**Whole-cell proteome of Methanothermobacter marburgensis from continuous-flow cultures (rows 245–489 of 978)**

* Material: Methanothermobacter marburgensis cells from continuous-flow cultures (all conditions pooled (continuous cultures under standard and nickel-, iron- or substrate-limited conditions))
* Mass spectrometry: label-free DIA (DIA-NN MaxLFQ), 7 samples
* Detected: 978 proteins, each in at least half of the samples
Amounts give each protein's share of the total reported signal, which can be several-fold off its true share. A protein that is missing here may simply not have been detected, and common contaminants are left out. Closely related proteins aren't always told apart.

Sulfurtransferase (MTBMA_c10030): 430 ppm; Phosphosulfolactate synthase (comA): 430 ppm; Peptidyl-prolyl cis-trans isomerase (MTBMA_c15080): 430 ppm; YjbQ family protein (MTBMA_c11670): 430 ppm; UPF0107 protein MTBMA_c01130 (MTBMA_c01130): 430 ppm; 50S ribosomal protein L29 (rpl29p): 430 ppm; Acetyl-CoA acetyltransferase (atoB): 420 ppm; Universal stress protein MTBMA_c15380 (MTBMA_c15380): 420 ppm; Predicted universal stress protein (MTBMA_c14530): 420 ppm; 3,4-dihydroxy-2-butanone 4-phosphate synthase (ribB): 410 ppm; Transcription initiation factor IIB (tfb): 410 ppm; 50S ribosomal protein L5 (rpl5): 410 ppm; Phosphoribosyl-ATP pyrophosphatase (hisE): 410 ppm; Sirohydrochlorin cobaltochelatase (cbiX): 400 ppm; DNA helicase (MTBMA_c09290): 400 ppm; Adenylate kinase (adkA): 400 ppm; Phosphoribosylaminoimidazole-succinocarboxamide synthase (purC): 400 ppm; TGc domain-containing protein (MTBMA_c14270): 400 ppm; Adenosine monophosphate-protein transferase (MTBMA_c10870): 400 ppm; 5-formaminoimidazole-4-carboxamide-1-(beta)-D-ribofuranosyl 5'-monophosphate synthetase (purP): 400 ppm; DUF4388 domain-containing protein (MTBMA_c04090): 390 ppm; Ribosome maturation protein SDO1 homolog (MTBMA_c10720): 390 ppm; Predicted sensory transduction regulatory protein (MTBMA_c08410): 390 ppm; Triosephosphate isomerase (tpiA): 390 ppm; Chaperone protein DnaK (dnaK): 390 ppm; Succinate--CoA ligase (sucC): 390 ppm; Predicted molybdopterin-guanine dinucleotide biosynthesis protein B (mobB): 380 ppm; Tetrahydromethanopterin S-methyltransferase subunit G (mtrG): 380 ppm; Acetyl-CoA decarbonylase/synthase complex subunit gamma (cdhE): 380 ppm; dCTP deaminase, dUMP-forming (dcd): 380 ppm.
Peptidase (MTBMA_c13500): 380 ppm; 50S ribosomal protein L18e (rpl18e): 380 ppm; 30S ribosomal protein S19P (rps19p): 380 ppm; CBS domain-containing protein (MTBMA_c16100): 380 ppm; Ribose-5-phosphate isomerase A (rpiA): 370 ppm; Peptide chain release factor subunit 1 (prf1): 370 ppm; Predicted transcriptional regulator (MTBMA_c05760): 370 ppm; 4Fe-4S ferredoxin-type domain-containing protein (MTBMA_c12500): 370 ppm; Imidazoleglycerol-phosphate dehydratase (hisB): 360 ppm; Ribonuclease P protein component 3 (rnp3): 360 ppm; UTP--glucose-1-phosphate uridylyltransferase (galU): 360 ppm; Predicted exosome subunit (MTBMA_c10760): 360 ppm; Prefoldin subunit alpha (pfdA): 350 ppm; DUF2096 domain-containing protein (MTBMA_c04520): 350 ppm; DUF2124 domain-containing protein (MTBMA_c12590): 350 ppm; Glutamate-1-semialdehyde 2,1-aminomutase (hemL): 350 ppm; Threonine synthase (thrC): 350 ppm; Pyruvate synthase subunit PorB (porB): 340 ppm; 5-formyltetrahydrofolate cyclo-ligase-related protein (MTBMA_c06530): 340 ppm; Predicted adenylate cyclase (MTBMA_c02140): 340 ppm; Tryptophan synthase beta chain (trpB): 330 ppm; Predicted universal stress protein (MTBMA_c06030): 330 ppm; Exosome complex component Rrp41 (rpr42): 330 ppm; Energy-converting hydrogenase B, subunit K (ehbK): 330 ppm; Ferredoxin (MTBMA_c00530): 330 ppm; Methanogen homoaconitase small subunit (leuD1): 330 ppm; Predicted ATP:dephospho-CoA triphosphoribosyl transferase (citG): 330 ppm; Energy-converting hydrogenase B, subunit L (ehbL): 330 ppm; DNA-directed RNA polymerase subunit (rpoA1): 330 ppm; V-type ATP synthase subunit I (ahaI): 320 ppm.
Isopentenyl-diphosphate delta-isomerase (fni): 320 ppm; Uncharacterized protein (MTBMA_c03920): 320 ppm; Anthranilate phosphoribosyltransferase (trpD): 320 ppm; Riboflavin synthase (ribC): 320 ppm; Aspartate-semialdehyde dehydrogenase (asd): 320 ppm; Tetrahydromethanopterin S-methyltransferase subunit E (mtrE): 310 ppm; TPR_REGION domain-containing protein (MTBMA_c09710): 310 ppm; Predicted pseudomurein-binding protein (MTBMA_c07430): 310 ppm; 50S ribosomal protein L6 (rpl6): 310 ppm; NosD-related protein (MTBMA_c10780): 310 ppm; Predicted metal-binding transcription factor (MTBMA_c13960): 310 ppm; Digeranylgeranylglycerophospholipid reductase (MTBMA_c07260): 300 ppm; Exosome complex component Rrp42 (rpr41): 300 ppm; DNA topoisomerase 1 (topA): 300 ppm; KEOPS complex Cgi121-like subunit (MTBMA_c11180): 290 ppm; Predicted Fe-S oxidoreductase (MTBMA_c12290): 290 ppm; Ribose-phosphate pyrophosphokinase (prs): 290 ppm; Non-specific serine/threonine protein kinase (MTBMA_c13870): 290 ppm; Iron-sulfur cluster carrier protein (MTBMA_c04100): 290 ppm; Predicted hydrogenase expression/formation protein HypD (hypD): 280 ppm; NfeD domain-containing protein (MTBMA_c10810): 280 ppm; Acetylornithine aminotransferase (argD): 280 ppm; Proteasome subunit beta (psmB): 280 ppm; Translation initiation factor 6 (eif6): 280 ppm; Formylmethanofuran dehydrogenase subunit E domain-containing protein (MTBMA_c10580): 280 ppm; Phosphoribosylformylglycinamidine synthase subunit PurQ (purQ): 270 ppm; Acetyl-CoA decarbonylase/synthase complex subunit epsilon (cdhB): 270 ppm; Pantoate kinase (MTBMA_c09580): 270 ppm; Proteasome subunit alpha (psmA): 270 ppm; dITP/XTP pyrophosphatase (MTBMA_c00120): 270 ppm.
Phenylalanine--tRNA ligase alpha subunit (pheS): 270 ppm; Predicted nickel binding GTPase (MTBMA_c02510): 270 ppm; 30S ribosomal protein S13 (rps13p): 260 ppm; Protein-L-isoaspartate O-methyltransferase (pcm): 260 ppm; Ferredoxin (MTBMA_c03900): 260 ppm; Predicted sensory transduction histidine kinase (MTBMA_c08400): 260 ppm; Uncharacterized protein (MTBMA_c05620): 260 ppm; Phosphoribosyl-AMP cyclohydrolase (hisI): 260 ppm; ATP phosphoribosyltransferase (hisG2): 260 ppm; Energy-converting hydrogenase A, subunit Q (ehaQ): 260 ppm; Methanogenesis marker protein 6 (MTBMA_c04370): 260 ppm; Transcription elongation factor NusA-like protein (MTBMA_c16020): 260 ppm; Predicted small GTPase (MTBMA_c11600): 250 ppm; HycB-related protein (MTBMA_c03110): 250 ppm; Arginine biosynthesis bifunctional protein ArgJ (argJ): 250 ppm; Predicted regulator protein (MTBMA_c09750): 250 ppm; NYN domain-containing protein (MTBMA_c04840): 250 ppm; 30S ribosomal protein S12 (rps12): 250 ppm; Predicted fumarate hydratase (MTBMA_c03100): 250 ppm; Predicted Zn-dependent hydrolase (MTBMA_c16545): 250 ppm; DUF1002 domain-containing protein (MTBMA_c14250): 250 ppm; KaiC domain-containing protein (MTBMA_c00830): 250 ppm; Energy-converting hydrogenase A, subunit R (ehaR): 240 ppm; Transcription elongation factor IIS/RNA polymerase subunit homolog (rpoM): 240 ppm; Predicted small GTPase (MTBMA_c09740): 240 ppm; SelD-related protein (MTBMA_c04350): 240 ppm; LL-diaminopimelate aminotransferase (dapL): 240 ppm; 50S ribosomal protein L13 (rpl13p): 240 ppm; Bifunctional protein GlmU (MTBMA_c01750): 240 ppm; Imidazole glycerol phosphate synthase subunit HisH (hisH): 240 ppm.
Uncharacterized protein (MTBMA_c05570): 230 ppm; F420H2 oxidase (fprA1): 230 ppm; S-adenosylmethionine synthase (mat): 230 ppm; Cell division protein FtsZ (ftsZ): 230 ppm; Bifunctional enzyme Fae/Hps (fae-hps): 230 ppm; Predicted GTP-binding protein (MTBMA_c04750): 230 ppm; Flavin_Reduct domain-containing protein (MTBMA_c06020): 230 ppm; Predicted pyridoxal phosphate-dependent enzyme (MTBMA_c15650): 230 ppm; CBS-domain-containing protein (MTBMA_c08050): 230 ppm; Cystein desulfurase (iscS): 230 ppm; Histidinol dehydrogenase (hisD): 230 ppm; DUF2769 domain-containing protein (MTBMA_c05480): 230 ppm; Uncharacterized protein (MTBMA_c09520): 230 ppm; V-type ATP synthase subunit C (atpC): 230 ppm; Pyruvate carboxylase, subunit B (pycB): 230 ppm; Molybdenum containing formylmethanofuran dehydrogenase, subunit E (fmdE): 230 ppm; CBS domain containing protein (MTBMA_c13750): 230 ppm; Big_5 domain-containing protein (MTBMA_c09560): 230 ppm; DUF749 domain-containing protein (MTBMA_c04510): 220 ppm; 50S ribosomal protein L37e (rpl37e): 220 ppm; 30S ribosomal protein S4e (rps4e): 220 ppm; Glutamine synthetase (glnA): 220 ppm; Uncharacterized protein (MTBMA_c01220): 220 ppm; DUF2098 domain-containing protein (MTBMA_c12100): 220 ppm; UDP-ManNAc 6-dehydrogenase (wecC): 220 ppm; Phosphoesterase (MTBMA_c16490): 220 ppm; Predicted cobalamin biosynthesis protein N (cobN2): 220 ppm; Predicted ATP-dependent DNA ligase (MTBMA_c16060): 220 ppm; 4-hydroxy-tetrahydrodipicolinate reductase (dapB): 210 ppm; Phosphoribosylformimino-5-aminoimidazole carboxamide ribonucleotide isomerase related protein (MTBMA_c10510): 210 ppm.
Protein MTBMA_c12540 (MTBMA_c12540): 210 ppm; Predicted ATP-binding protein (MTBMA_c02520): 210 ppm; 50S ribosomal protein L3 (rpl3): 210 ppm; Thiamine biosynthesis protein ThiS (MTBMA_c03190): 210 ppm; NH(3)-dependent NAD(+) synthetase (nadE): 210 ppm; CBS domain containing protein (MTBMA_c12520): 210 ppm; HycB-related protein (MTBMA_c03120): 210 ppm; Mevalonate kinase (mvk): 210 ppm; GTP cyclohydrolase MptA (mptA): 210 ppm; Predicted nitrogenase molybdenum-iron protein (MTBMA_c01050): 210 ppm; 50S ribosomal protein L19e (rpl19e): 210 ppm; TRAM domain-containing protein (MTBMA_c16500): 210 ppm; O-phospho-L-seryl-tRNA:Cys-tRNA synthase (pscS): 210 ppm; 50S ribosomal protein L10e (rpl10e): 200 ppm; FwdE-related protein (MTBMA_c17360): 200 ppm; UPF0179 protein MTBMA_c09890 (MTBMA_c09890): 200 ppm; Predicted protease (MTBMA_c12020): 200 ppm; Predicted sensory transduction histidine kinase (MTBMA_c11820): 200 ppm; TATA-box-binding protein (tbp): 200 ppm; Probable transcription termination protein NusA (nusA): 190 ppm; Branched-chain-amino-acid aminotransferase (ilvE): 190 ppm; Uncharacterized protein (MTBMA_c07480): 190 ppm; FeMo cofactor biosynthesis protein NifB (nifB): 190 ppm; Acetyl-CoA decarbonylase/synthase complex subunit alpha (cdhA): 190 ppm; Flavodoxin related protein (MTBMA_c03700): 190 ppm; RNA-splicing ligase RtcB (rtcB): 190 ppm; UPF0216 protein MTBMA_c13350 (MTBMA_c13350): 190 ppm; Imidazole glycerol phosphate synthase subunit HisF (hisF): 190 ppm; 50S ribosomal protein L10 (rpl10): 190 ppm; Probable inosine/xanthosine triphosphatase (MTBMA_c04660): 190 ppm.
Aspartate--tRNA(Asp/Asn) ligase (aspS): 190 ppm; Methyl-coenzyme M reductase I operon protein D (mcrD): 190 ppm; Predicted cell surface glycoprotein (MTBMA_c16170): 190 ppm; F420H2 oxidase (fprA2): 190 ppm; ACT domain-containing protein (MTBMA_c04240): 190 ppm; PHP domain-containing protein (MTBMA_c09570): 190 ppm; D-3-phosphoglycerate dehydrogenase (serA): 180 ppm; Polyferredoxin (MTBMA_c08040): 180 ppm; Predicted iron-sulfur flavoprotein (MTBMA_c05850): 180 ppm; Ribosome biogenesis protein Nop10 (nop10): 180 ppm; 30S ribosomal protein S3 (rps3): 180 ppm; Ferritin domain-containing protein (MTBMA_c03950): 180 ppm; 3-dehydroquinate synthase (aroB): 180 ppm; Hmd co-occurring protein HcgB (hcgB): 180 ppm; Uncharacterized protein (MTBMA_c04730): 180 ppm; DUF1232 domain-containing protein (MTBMA_c08640): 180 ppm; Coenzyme F420:L-glutamate ligase (cofE): 180 ppm; DUF1611 domain-containing protein (MTBMA_c04070): 180 ppm; Carbamoyl-phosphate synthase large chain (carB): 180 ppm; Fructose-bisphosphatase (suhB): 180 ppm; Succinate--CoA ligase (sucD): 180 ppm; V-type ATP synthase subunit D (atpD): 180 ppm; Proteasome assembly chaperone family protein (MTBMA_c16920): 170 ppm; UPF0288 protein MTBMA_c04360 (MTBMA_c04360): 170 ppm; Predicted arsenate transporting ATPase (MTBMA_c00960): 170 ppm; Peptidase_S24 domain-containing protein (MTBMA_c09540): 170 ppm; Tryptophan synthase beta chain 2 (trpB2): 170 ppm; 5'-deoxyadenosine deaminase (dadD): 170 ppm; Uncharacterized protein (MTBMA_c04030): 170 ppm; CBS domain containing protein (MTBMA_c11350): 170 ppm.
Serine hydroxymethyltransferase (glyA): 170 ppm; Predicted UDP-N-acetylglucosamine 2-epimerase (wecB): 160 ppm; DNA polymerase sliding clamp (pcn): 160 ppm; Zpr1 domain-containing protein (MTBMA_c04040): 160 ppm; DUF3194 domain-containing protein (MTBMA_c10630): 160 ppm; Aspartate carbamoyltransferase regulatory chain (pyrI): 160 ppm; 50S ribosomal protein L2 (rpl2): 160 ppm; IMP cyclohydrolase (purO): 160 ppm; DUF2073 domain-containing protein (MTBMA_c04760): 160 ppm; UbiD-related decarboxylase (MTBMA_c17800): 160 ppm; SelA-related protein (MTBMA_c04850): 160 ppm; Predicted phosphomethylpyrimidine kinase (thiD2): 160 ppm; Diaminopimelate epimerase (dapF): 160 ppm; Phosphoribosylformylglycinamidine synthase subunit PurS (purL2): 150 ppm; Signal recognition particle 19 kDa protein (srp19): 150 ppm; Polymerase nucleotidyl transferase domain-containing protein (MTBMA_c16160): 150 ppm; Uncharacterized protein (MTBMA_c17130): 150 ppm; Predicted GTP-binding protein (MTBMA_c01000): 150 ppm; UPF0285 protein MTBMA_c00280 (MTBMA_c00280): 150 ppm; DUF354 domain-containing protein (MTBMA_c11770): 150 ppm; Energy-converting hydrogenase B, subunit N (ehbN): 150 ppm; Uncharacterized protein (MTBMA_c10020): 150 ppm; O-phosphoserine--tRNA(Cys) ligase (sepS): 150 ppm; Superoxide dismutase [Fe] (sod): 150 ppm; Diaminopimelate decarboxylase (lysA): 150 ppm; tRNA (cytidine(56)-2'-O)-methyltransferase (MTBMA_c14970): 150 ppm; 2-phospho-L-lactate transferase (cofD): 150 ppm; 50S ribosomal protein L22 (rpl22): 150 ppm; 2-oxoglutarate synthase subunit KorC (korC): 150 ppm; Probable deoxyhypusine synthase (dys): 150 ppm.
Coenzyme F390 synthetase (MTBMA_c06120): 150 ppm; Ketoisovalerate oxidoreductase subunit VorA (vorA): 150 ppm; Ferredoxin-thioredoxin reductase subunit B (MTBMA_c01640): 140 ppm; Putative ABC transporter ATP-binding protein MTBMA_c05830 (MTBMA_c05830): 140 ppm; Uncharacterized protein (MTBMA_c05670): 140 ppm.